Septin-6 (SEPT6), Homo sapiens [B1AMS2]

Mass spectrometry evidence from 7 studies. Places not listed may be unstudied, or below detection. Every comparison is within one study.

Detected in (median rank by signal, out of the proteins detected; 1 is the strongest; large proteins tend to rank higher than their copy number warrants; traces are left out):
retina  no. 420 of 2100 (1 study)
osteosarcoma cells  no. 4300 of 7100 (1 study)
giant cell tumor of bone cells  no. 4800 of 7000 (1 study)

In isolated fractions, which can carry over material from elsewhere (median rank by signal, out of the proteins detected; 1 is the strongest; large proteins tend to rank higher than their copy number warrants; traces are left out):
retina, extracellular vesicles  no. 210 of 1300 (1 study)

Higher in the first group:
aneurysm tissue without thrombus vs control aorta, in infrarenal abdominal aorta tissue from human adults: 4.1x (n=5)

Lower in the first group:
day 7 of differentiation vs day 0 iPSCs, in human Ff-I01 iPSCs differentiated into hepatocyte-like cells in 2D culture: 1.9x (n=3)
day 9 of differentiation vs day 0 iPSCs, in human Ff-I01 iPSCs differentiated into hepatocyte-like cells in 2D culture: 2.1x (n=3)
day 11 of differentiation vs day 0 iPSCs, in human Ff-I01 iPSCs differentiated into hepatocyte-like cells in 2D culture: 2.8x (n=3)
day 13 of differentiation vs day 0 iPSCs, in human Ff-I01 iPSCs differentiated into hepatocyte-like cells in 2D culture: 2.4x (n=3)

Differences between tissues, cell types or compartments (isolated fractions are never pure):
small membrane-bound remnants vs cell lysate, in human SW480 colorectal cancer cells: quantified only in SW480 sMB-R (n=3)
small extracellular vesicles vs cell lysate, in human SW620 colorectal cancer cells: quantified only in SW620 sEV (n=3)
large extracellular vesicles vs cell lysate, in human SW620 colorectal cancer cells: quantified only in SW620 lEV (n=3)
small membrane-bound remnants vs cell lysate, in human SW620 colorectal cancer cells: quantified only in SW620 sMB-R (n=3)

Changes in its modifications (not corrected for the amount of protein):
K420 ubiquitination (diGly remnant on lysine) (B1AMS2): CCNF knockout vs wild type, in human SH-SY5Y cells: 1.5x lower (n=4)
T418 phosphorylation (B1AMS2): 8 days vs 0 min of differentiation, in human pluripotent stem cells differentiating into cerebral organoids: 1.8x higher (n=4)